## Proteasome activator complex subunit 1 (Psme1-ps1) in Rattus norvegicus

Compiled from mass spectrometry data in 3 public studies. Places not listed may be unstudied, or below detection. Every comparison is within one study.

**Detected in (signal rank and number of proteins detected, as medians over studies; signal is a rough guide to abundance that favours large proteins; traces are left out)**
* primitive heart tube [rank 2400 of 7100 (1 study)]
* kidney [rank 3100 of 7600 (2 studies, 2000 to 4300)]
* heart primordium [rank 3800 of 7200 (1 study)]